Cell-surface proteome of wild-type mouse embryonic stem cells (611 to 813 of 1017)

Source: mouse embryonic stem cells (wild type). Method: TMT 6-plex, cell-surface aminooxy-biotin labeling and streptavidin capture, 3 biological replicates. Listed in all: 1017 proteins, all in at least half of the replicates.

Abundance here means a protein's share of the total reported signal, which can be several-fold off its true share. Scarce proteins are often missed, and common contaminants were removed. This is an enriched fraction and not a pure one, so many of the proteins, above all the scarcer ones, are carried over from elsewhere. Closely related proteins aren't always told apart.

Gene,Abundance (%)
Far1,0.018
Gjb3,0.018
Uqcrfs1,0.018
Cdc42,0.018
Zdhhc20,0.018
Acsf2,0.017
Rps5,0.017
Slc35f2,0.017
Dmd,0.017
Ncln,0.017
H1-1,0.017
Flrt3,0.017
Cdipt,0.017
Lama1,0.017
Ran/Rasl2-9,0.017
U2af2,0.017
Cd276,0.017
Rcn2,0.016
Cd47,0.016
Nolc1,0.016
Slc7a7,0.016
Vps35,0.016
Atp2b4,0.016
Cyb5b,0.016
Msh6,0.016
Tm7sf3,0.016
Tmem165,0.016
Prdx2,0.016
Dld,0.016
Emd,0.016
Son,0.016
Dad1,0.016
Cox7b,0.016
Arg1,0.015
Plin3,0.015
Sfxn3,0.015
Nkap/Nkapl,0.015
Dnajc7,0.015
Atxn10,0.015
Cmklr1,0.015
Tnfrsf1b,0.015
Nop56,0.015
Ece2/Eef1akmt4-Ece2,0.015
Ptprz1,0.015
Slc43a3,0.015
Tmc8,0.015
Tardbp,0.015
Iqgap1,0.015
Usp9x,0.015
Pigt,0.015
Nras/Hras/Kras,0.015
Ifnar1,0.015
Cask,0.015
Tm9sf4,0.014
Nckap1,0.014
Rpl38,0.014
Hnrnpf,0.014
Cds2,0.014
Dnajc5,0.014
Etfb,0.014
Derl1,0.014
Slc39a14,0.014
Rab8a/Rab8b,0.014
Prnp,0.014
Slc11a2,0.014
Sec63,0.014
Nipsnap1,0.014
Itgb4,0.014
Ndufaf1,0.014
Creld2,0.014
Nedd4,0.014
Dse,0.014
Ak4,0.014
Sh3bp4,0.014
Acly,0.014
Acaa2,0.013
Sstr2,0.013
Slc33a1,0.013
Ssr3,0.013
Plxdc1,0.013
Slc22a23,0.013
Sema5b,0.013
Mpzl2,0.013
Rgma,0.013
Slc25a1,0.013
Erbb3,0.013
Golim4,0.013
Itfg1,0.013
Txndc15,0.013
Lmbrd2,0.013
Tbc1d10b,0.013
Rps6,0.013
Rab5a,0.013
Cd82,0.013
Hccs,0.013
Slc8a2,0.013
Mgat5/Ccdc126,0.012
Slc46a1,0.012
F2r,0.012
Icoslg,0.012
Ano1,0.012
Robo1,0.012
Nherf1,0.012
Lifr,0.012
Atp5pb,0.012
Ddx3x/Ddx3y/D1Pas1,0.012
Pfkl,0.012
Pgrmc1,0.012
Uggt1,0.012
Khsrp,0.011
Sdha,0.011
Rps12,0.011
Orai3,0.011
Tmem231,0.011
Mdh2,0.011
Lmna,0.011
Ap2m1,0.011
Tmem104,0.011
Tmem144,0.011
Mif,0.011
Nop58,0.011
Efna3,0.011
Lasp1,0.011
Agk,0.01
Tmx2,0.01
Eif2s3x/Eif2s3y,0.01
Lpar2,0.01
Slc4a11,0.01
Sfn,0.01
Chst12,0.01
Ctnnb1,0.01
Rnf149,0.01
Notch2,0.01
Bmpr1a,0.01
Yipf5,0.01
Cdc37,0.0099
Slc43a1,0.0099
Akap1,0.0099
Sfxn1,0.0099
Ipo11,0.0099
Nherf2,0.0098
Larp7,0.0098
Ddx46,0.0098
Cntn2,0.0098
B4galnt4,0.0097
Atp5f1c,0.0097
Xylt2,0.0096
Serinc5,0.0096
Set,0.0095
Clcn2,0.0095
Rab14,0.0093
Prkci,0.0093
Serbp1,0.0093
Aars1,0.0093
Actn4,0.0092
Mtx1,0.0092
Gng5,0.0092
Clcn6,0.0091
Tln1,0.0091
Tmem248,0.0091
Slc22a5,0.009
Zdhhc5,0.009
Acot9/Acot10,0.009
Raet1c,0.009
Scrib,0.0088
Supt16h,0.0087
Poglut1,0.0087
Atp13a1,0.0086
Txnip,0.0086
Srsf1,0.0086
Anxa1,0.0086
Tmem51,0.0086
Anxa7,0.0085
Glce,0.0085
Copg1,0.0085
Cln3,0.0085
P3h1,0.0085
Fzd10,0.0084
Ap3d1,0.0083
Dstn,0.0081
Tpi1,0.008
Adrb2,0.008
Cct7,0.008
S1pr1,0.008
Ipo9,0.0079
Pacc1,0.0079
Map4,0.0079
Cox5b,0.0078
Cdh2,0.0077
Ext2,0.0077
Ipo5,0.0076
Srgap2,0.0076
Asph,0.0076
Ywhah,0.0076
Tmc6,0.0076
Lpcat1,0.0075
Cbarp,0.0075
Arf2/Arf1/Arf3,0.0074
Tspan3,0.0074
Mrpl12,0.0074
Stxbp3,0.0074
Ywhab,0.0074
Map4k4,0.0074